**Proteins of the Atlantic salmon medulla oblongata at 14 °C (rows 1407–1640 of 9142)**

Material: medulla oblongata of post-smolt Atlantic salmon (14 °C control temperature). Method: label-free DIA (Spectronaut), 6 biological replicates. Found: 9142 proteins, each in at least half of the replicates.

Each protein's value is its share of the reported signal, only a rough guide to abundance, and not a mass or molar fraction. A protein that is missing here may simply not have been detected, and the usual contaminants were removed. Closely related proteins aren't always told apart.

| Rank | Gene name | Protein | Abundance (ppm) |
| --- | --- | --- | --- |
| 1407 | crj1a | Crystallin J1A isoform X1 | 61 |
| 1408 | LOC106599307 | Catenin delta-2-like isoform X1 | 61 |
| 1409 | LOC106601336 | Myosin-9-like isoform X1 | 61 |
| 1410 | LOC106604042 | Superoxide dismutase | 61 |
| 1411 | LOC106579201 | Pentraxin family member | 61 |
| 1412 | ADHX | S-(hydroxymethyl)glutathione dehydrogenase | 61 |
| 1413 | alg6 | Alpha-1,3-glucosyltransferase | 61 |
| 1414 | LOC106590724 | Cytoplasmic FMR1-interacting protein | 61 |
| 1415 | map2k1 | Dual specificity mitogen-activated protein kinase kinase 1 | 61 |
| 1416 | LOC106598398 | Spectrin beta chain, non-erythrocytic 1-like | 61 |
| 1417 | RAB10 | Ras-related protein Rab-10 | 61 |
| 1418 | LOC106613511 | Dynamin-like 120 kDa protein, mitochondrial | 61 |
| 1419 | impa1.3 | Inositol-1-monophosphatase | 61 |
| 1420 | dhcr7 | 7-dehydrocholesterol reductase isoform X1 | 61 |
| 1421 | LOC106569171 | Cadherin-2-like | 61 |
| 1422 | LOC106579649 | Band 4.1-like protein 3 isoform X1 | 61 |
| 1423 | LOC106566310 | V-type proton ATPase subunit S1-like | 61 |
| 1424 | LOC106583025 | 26S proteasome non-ATPase regulatory subunit 6 | 61 |
| 1425 | LOC106560618 | Ras-related protein Rab-6B isoform X1 | 61 |
| 1426 | blvra | Biliverdin reductase A | 60 |
| 1427 | LOC106576674 | Neuronal cell adhesion molecule-like | 60 |
| 1428 | VATD | V-type proton ATPase subunit D | 60 |
| 1429 | ric8a | Synembryn | 60 |
| 1430 | LOC106610210 | FRAS1-related extracellular matrix protein 2-like | 60 |
| 1431 | smg1 | non-specific serine/threonine protein kinase | 60 |
| 1432 | vcan | Versican core protein | 60 |
| 1433 | LOC106608429 | Tripartite motif-containing protein 2-like | 60 |
| 1434 | LOC106580927 | Succinate dehydrogenase [ubiquinone] cytochrome b small subunit | 60 |
| 1435 | LOC106596129 | Collagen alpha-2(VI) chain-like | 60 |
| 1436 | LOC106560291 | Growth hormone-inducible transmembrane protein-like | 60 |
| 1437 | LOC106583415 | Neuroendocrine convertase 1 | 60 |
| 1438 | LOC106586174 | Plakophilin-4-like isoform X1 | 60 |
| 1439 | LOC106580446 | Aminopeptidase W07G4.4 | 60 |
| 1440 | LOC100196671 | phosphopyruvate hydratase | 60 |
| 1441 | LOC106572696 | Prostaglandin E synthase 3-like isoform X1 | 60 |
| 1442 | NDRG1 | NDRG1 | 60 |
| 1443 | LOC106601579 | Serine/threonine-protein phosphatase | 60 |
| 1444 | LOC106584549 | protein-tyrosine-phosphatase | 60 |
| 1445 | ubim | Ubiquitin-like protein FUBI isoform X1 | 60 |
| 1446 | trpc4ap | Short transient receptor potential channel 4-associated protein | 59 |
| 1447 | CDC42 | Cell division control protein 42 homolog | 59 |
| 1448 | LOC106573622 | Synaptic vesicle glycoprotein 2B-like isoform X1 | 59 |
| 1449 | LOC106604562 | Leucine-rich repeat and immunoglobulin-like domain-containing nogo receptor-interacting protein 2 isoform X1 | 59 |
| 1450 | LOC106609839 | Ras-related protein Rab-21 | 59 |
| 1451 | LOC106571580 | ADP-ribosylation factor 6 | 59 |
| 1452 | PGRC1 | Membrane-associated progesterone receptor component 1 | 59 |
| 1453 | LOC106579867 | Beta-centractin-like | 59 |
| 1454 | LOC106575498 | Probable ubiquitin carboxyl-terminal hydrolase FAF-X | 59 |
| 1455 | LIN7C | Protein lin-7 homolog | 59 |
| 1456 | VATF | V-type proton ATPase subunit F | 59 |
| 1457 | MIF | Macrophage migration inhibitory factor | 59 |
| 1458 | LOC106574254 | Abl interactor 2-like isoform X1 | 59 |
| 1459 | oplah | 5-oxoprolinase | 58 |
| 1460 | LOC106594696 | Uncharacterized protein DDB_G0290685-like | 58 |
| 1461 | LOC106579175 | Potassium voltage-gated channel subfamily C member 1-like isoform X1 | 58 |
| 1462 | LOC106588338 | Proteasome subunit beta | 58 |
| 1463 | LOC106601798 | Neuronal-specific septin-3-like isoform X3 | 58 |
| 1464 | LOC106568264 | Versican core protein-like | 58 |
| 1465 | LOC106601569 | Syntaxin-binding protein 6-like isoform X1 | 58 |
| 1466 | LOC106612829 | phosphoserine phosphatase | 58 |
| 1467 | LOC106599287 | Biliverdin reductase A-like | 58 |
| 1468 | LOC106569970 | Uncharacterized protein | 58 |
| 1469 | LOC106611423 | Mitochondrial proton/calcium exchanger protein | 58 |
| 1470 | rpl9 | 60S ribosomal protein L9 | 58 |
| 1471 | LOC106587181 | Copine-7-like isoform X1 | 57 |
| 1472 | LOC106609216 | Single-stranded DNA-binding protein, mitochondrial-like | 57 |
| 1473 | vps45 | Vacuolar protein sorting-associated protein 45 isoform X1 | 57 |
| 1474 | LOC106592795 | Endophilin-A1-like | 57 |
| 1475 | gsr | Glutathione reductase | 57 |
| 1476 | SCG2 | Secretogranin-2 | 57 |
| 1477 | LOC100286671 | FAD synthase | 57 |
| 1478 | MCAT | Mitochondrial carnitine/acylcarnitine carrier protein | 57 |
| 1479 | LOC106569075 | Tenascin-R-like isoform X1 | 57 |
| 1480 | LOC106561641 | Contactin-1a-like | 57 |
| 1481 | LOC106583463 | NCK-interacting protein with SH3 domain-like isoform X1 | 57 |
| 1482 | LOC106581595 | Haptoglobin-like | 57 |
| 1483 | LOC106607160 | Aconitate hydratase, mitochondrial | 57 |
| 1484 | ANXA1 | Annexin | 57 |
| 1485 | LOC106599798 | Microtubule-associated protein RP/EB family member 2-like isoform X1 | 57 |
| 1486 | EF1A2 | Elongation factor 1-alpha | 57 |
| 1487 | LOC106567055 | Proliferation-associated protein 2G4-like | 57 |
| 1488 | LOC106565094 | Contactin-2-like | 57 |
| 1489 | LOC106577969 | Purkinje cell protein 4-like protein 1 | 57 |
| 1490 | LOC106612540 | Alpha-2-macroglobulin-like isoform X1 | 57 |
| 1491 | LOC106578389 | Contactin-associated protein-like 2 isoform X1 | 57 |
| 1492 | LOC106581536 | 1,4-alpha-glucan-branching enzyme-like | 57 |
| 1493 | TPMT | thiopurine S-methyltransferase | 57 |
| 1494 | KAT3 | Kynurenine--oxoglutarate transaminase 3 | 57 |
| 1495 | LOC106588218 | Casein kinase II subunit beta | 57 |
| 1496 | LOC106608640 | Rap1 GTPase-GDP dissociation stimulator 1-like isoform X1 | 57 |
| 1497 | LOC106574141 | NADH dehydrogenase [ubiquinone] 1 beta subcomplex subunit 5, mitochondrial | 56 |
| 1498 | LOC106589896 | Nuclear protein localization protein 4 homolog isoform X1 | 56 |
| 1499 | LOC106568956 | Dipeptidyl peptidase 9-like isoform X1 | 56 |
| 1500 | MT-ND1 | NADH-ubiquinone oxidoreductase chain 1 | 56 |
| 1501 | SYRC | Arginine--tRNA ligase, cytoplasmic | 56 |
| 1502 | LOC106580974 | Spartin-like isoform X1 | 56 |
| 1503 | LOC106611568 | Protocadherin alpha-3-like | 56 |
| 1504 | LOC106581221 | non-specific serine/threonine protein kinase | 56 |
| 1505 | LOC106599529 | receptor protein-tyrosine kinase | 56 |
| 1506 | TKT | Transketolase | 56 |
| 1507 | LOC106578644 | Ubiquitin-like modifier-activating enzyme 5 | 56 |
| 1508 | LOC106583462 | Transforming protein RhoA-like | 56 |
| 1509 | rps20 | 40S ribosomal protein S20 | 56 |
| 1510 | plcb4 | 1-phosphatidylinositol 4,5-bisphosphate phosphodiesterase | 56 |
| 1511 | LOC106563741 | calcium/calmodulin-dependent protein kinase | 56 |
| 1512 | LOC106600195 | Uncharacterized protein si:ch211-91p5.3 isoform X1 | 56 |
| 1513 | LOC106566189 | Keratin, type II cytoskeletal 8-like isoform X1 | 56 |
| 1514 | gnai2 | Guanine nucleotide-binding protein G(I) subunit alpha-2 isoform X1 | 56 |
| 1515 | TPPC3 | Trafficking protein particle complex subunit | 56 |
| 1516 | LOC106600594 | Muscleblind-like protein 1 isoform X1 | 56 |
| 1517 | PSB1A | Proteasome subunit beta | 56 |
| 1518 | AR6P1 | ADP-ribosylation factor-like protein 6-interacting protein 1 | 56 |
| 1519 | LOC106609412 | NADH-cytochrome b5 reductase | 56 |
| 1520 | LOC106600565 | Calcium-binding mitochondrial carrier protein SCaMC-1-like | 56 |
| 1521 | RDH12 | Retinol dehydrogenase 12 | 55 |
| 1522 | LOC106571941 | Nascent polypeptide-associated complex subunit alpha, muscle-specific form-like isoform X1 | 55 |
| 1523 | LOC100380665 | Talin-1 isoform X1 | 55 |
| 1524 | DHCA | carbonyl reductase (NADPH) | 55 |
| 1525 | LOC106611414 | Acetylserotonin O-methyltransferase-like | 55 |
| 1526 | LOC106564302 | Transportin-2-like | 55 |
| 1527 | LOC106602157 | Sodium/potassium-transporting ATPase subunit alpha | 55 |
| 1528 | KPCA | Kinase C alpha type | 55 |
| 1529 | LOC106603351 | Ras-related protein Rab-6A-like isoform X1 | 55 |
| 1530 | blmh | Bleomycin hydrolase | 55 |
| 1531 | LOC106570209 | Lanosterol 14-alpha demethylase-like | 55 |
| 1532 | LOC106560437 | alcohol dehydrogenase (NADP(+)) | 55 |
| 1533 | LOC106572064 | Protein 4.1-like isoform X1 | 55 |
| 1534 | LOC106602564 | Fibrinogen gamma chain-like | 55 |
| 1535 | LOC106570151 | Zona pellucida sperm-binding protein 4-like | 55 |
| 1536 | LOC106604405 | Serine/threonine-protein phosphatase | 55 |
| 1537 | capns1 | Calpain small subunit 1 | 55 |
| 1538 | kif1a | Kinesin-like protein KIF1A isoform X1 | 55 |
| 1539 | CX6B1 | Cytochrome c oxidase subunit | 55 |
| 1540 | VIGLN | Vigilin | 54 |
| 1541 | LOC106611641 | Choline transporter-like protein 1 isoform X1 | 54 |
| 1542 | LOC106609944 | Oxysterol-binding protein | 54 |
| 1543 | LOC106571395 | Cation-independent mannose-6-phosphate receptor-like isoform X1 | 54 |
| 1544 | LOC106574721 | Calcipressin-1-like | 54 |
| 1545 | LOC106575500 | RNA helicase | 54 |
| 1546 | LOC106590254 | Programmed cell death protein 6-like isoform X1 | 54 |
| 1547 | LOC106586650 | [tau protein] kinase | 54 |
| 1548 | LOC106604403 | Ubiquitin-conjugating enzyme E2 D2 isoform X2 | 54 |
| 1549 | LOC106594695 | Glycerol-3-phosphate dehydrogenase | 54 |
| 1550 | LOC106587119 | Rho GTPase-activating protein 1-like | 54 |
| 1551 | LOC106586642 | Nectin-3-like isoform X1 | 54 |
| 1552 | sh3bgrl | SH3 domain-binding glutamic acid-rich-like protein | 54 |
| 1553 | LOC106591986 | Ras-related protein Rab-11A | 54 |
| 1554 | LOC106564234 | Mitochondrial dicarboxylate carrier-like | 54 |
| 1555 | LOC106573924 | Paralemmin-1-like isoform X1 | 54 |
| 1556 | LOC100380625 | Spectrin beta chain | 54 |
| 1557 | rufy3 | Protein RUFY3 isoform X1 | 54 |
| 1558 | LOC106584850 | DnaJ homolog subfamily A member 4-like | 54 |
| 1559 | LOC106609227 | Dynamin-1-like protein isoform X1 | 54 |
| 1560 | LOC106562489 | Unconventional myosin-Va-like | 54 |
| 1561 | LOC106596941 | Huntingtin-like isoform X1 | 54 |
| 1562 | LOC100380713 | TRPM8 channel-associated factor homolog | 54 |
| 1563 | LOC106610060 | Teneurin-3 isoform X1 | 53 |
| 1564 | spsy | Spermine synthase isoform X1 | 53 |
| 1565 | gdh3.1 | glutamate dehydrogenase | 53 |
| 1566 | LOC106586343 | Phosphoinositide phospholipase C | 53 |
| 1567 | LOC106606436 | Pyrroline-5-carboxylate reductase | 53 |
| 1568 | MEPD | Thimet oligopeptidase | 53 |
| 1569 | LOC106575437 | Nardilysin-like | 53 |
| 1570 | SPRE | Sepiapterin reductase | 53 |
| 1571 | arvcf | Armadillo repeat protein deleted in velo-cardio-facial syndrome isoform X1 | 53 |
| 1572 | IR3IP | Immediate early response 3-interacting protein 1 | 53 |
| 1573 | 1433E | 14-3-3 protein epsilon | 53 |
| 1574 | LOC106602888 | Uncharacterized protein LOC106602888 | 53 |
| 1575 | wdr17 | WD repeat-containing protein 17 isoform X1 | 53 |
| 1576 | LOC106570282 | Ubiquitin-conjugating enzyme E2 E2-like | 53 |
| 1577 | VPS29 | Vacuolar protein sorting-associated protein 29 | 53 |
| 1578 | LOC106578529 | WD repeat-containing protein 37-like | 53 |
| 1579 | LOC106571574 | Actin-related protein 10-like | 53 |
| 1580 | rps12 | 40S ribosomal protein S12 | 53 |
| 1581 | LOC106579977 | Endophilin-B2-like isoform X1 | 53 |
| 1582 | GNAI2 | Guanine nucleotide-binding protein G(I) subunit alpha-2-like | 53 |
| 1583 | acyp1 | Acylphosphatase | 53 |
| 1584 | LOC106564947 | Phosphatidylinositol 5-phosphate 4-kinase type-2 beta | 53 |
| 1585 | LOC106575551 | Importin subunit alpha | 53 |
| 1586 | ANXA3 | Annexin | 53 |
| 1587 | LOC106587244 | Tight junction protein ZO-1-like isoform X1 | 53 |
| 1588 | cata | Catalase | 53 |
| 1589 | LOC106603170 | FUN14 domain-containing protein 1A-like isoform X1 | 52 |
| 1590 | LOC106571558 | Lysosome-associated membrane glycoprotein 5-like | 52 |
| 1591 | LOC106563517 | 60S acidic ribosomal protein P2 | 52 |
| 1592 | LOC106613145 | von Willebrand factor A domain-containing protein 5A-like isoform X1 | 52 |
| 1593 | LOC106602545 | Oxysterol-binding protein | 52 |
| 1594 | FGF1 | Multifunctional fusion protein | 52 |
| 1595 | LOC106586225 | Cytoplasmic dynein 1 intermediate chain 2-like isoform X1 | 52 |
| 1596 | LOC106594751 | asparaginase | 52 |
| 1597 | LOC106568363 | Short-chain specific acyl-CoA dehydrogenase, mitochondrial-like | 52 |
| 1598 | GFPT1 | glutamine--fructose-6-phosphate transaminase (isomerizing) | 52 |
| 1599 | PSME1 | Proteasome activator complex subunit 1 | 52 |
| 1600 | LOC106568513 | Lysosome membrane protein 2-like | 52 |
| 1601 | STML2 | Stomatin-like protein 2 | 52 |
| 1602 | LOC106573189 | Mitochondrial glutamate carrier 1-like isoform X1 | 52 |
| 1603 | LOC106603642 | Cell adhesion molecule 1-like isoform X1 | 52 |
| 1604 | IF5A1 | Eukaryotic translation initiation factor 5A | 52 |
| 1605 | nptn | Neuroplastin isoform X1 | 52 |
| 1606 | LOC106579176 | Liprin-alpha-3-like isoform X1 | 52 |
| 1607 | LOC106580402 | Ras-related protein Rab-3 | 52 |
| 1608 | LOC106608331 | Sodium/calcium exchanger 1-like isoform X1 | 52 |
| 1609 | PSB5 | Proteasome subunit beta | 52 |
| 1610 | sh2b1 | SH2B adapter protein 1 isoform X3 | 52 |
| 1611 | LOC106599468 | Receptor-type tyrosine-protein phosphatase N2-like isoform X1 | 52 |
| 1612 | LOC106571633 | 3'(2'),5'-bisphosphate nucleotidase 1-like | 52 |
| 1613 | LOC106606379 | GTPase HRas-like | 52 |
| 1614 | LOC106584722 | COP9 signalosome complex subunit 2-like isoform X1 | 52 |
| 1615 | RM46 | 39S ribosomal protein L46, mitochondrial | 52 |
| 1616 | LOC106562593 | Aldehyde dehydrogenase family 1 member A3-like | 52 |
| 1617 | LOC106575574 | Calcipressin-1-like isoform X1 | 52 |
| 1618 | wars | Tryptophan--tRNA ligase, cytoplasmic | 52 |
| 1619 | EIF3I | Eukaryotic translation initiation factor 3 subunit I | 52 |
| 1620 | FUBP3 | Far upstream element-binding protein 3 | 52 |
| 1621 | CSK21 | Casein kinase II subunit alpha | 51 |
| 1622 | LOC106601349 | Interleukin enhancer-binding factor 3 homolog isoform X1 | 51 |
| 1623 | LOC106595509 | 2-hydroxyacylsphingosine 1-beta-galactosyltransferase-like | 51 |
| 1624 | LOC106584953 | Spectrin beta chain | 51 |
| 1625 | LOC106563328 | Ankyrin-1-like isoform X1 | 51 |
| 1626 | LOC106600571 | WD repeat-containing protein 47-like | 51 |
| 1627 | ndufa7 | NADH dehydrogenase [ubiquinone] 1 alpha subcomplex subunit 7 | 51 |
| 1628 | SCMC1 | Calcium-binding mitochondrial carrier protein SCaMC-1 | 51 |
| 1629 | LOC106568702 | Sodium/potassium-transporting ATPase subunit beta | 51 |
| 1630 | LOC106573572 | Heterogeneous nuclear ribonucleoprotein M-like isoform X1 | 51 |
| 1631 | LOC106612653 | Rap1 GTPase-activating protein 2-like isoform X1 | 51 |
| 1632 | LOC106601595 | dynamin GTPase | 51 |
| 1633 | LOC106582249 | Plastin-2 | 51 |
| 1634 | tmem256 | Transmembrane protein 256 | 51 |
| 1635 | LOC106578050 | Prefoldin subunit 3 | 51 |
| 1636 | rogdi | Protein rogdi homolog | 51 |
| 1637 | LOC106607509 | Importin subunit beta-1 isoform X1 | 51 |
| 1638 | LOC106608082 | peptidylprolyl isomerase | 51 |
| 1639 | LOC106612642 | Limbic system-associated membrane protein-like isoform X1 | 51 |
| 1640 | rabl6 | Rab-like protein 6 isoform X1 | 51 |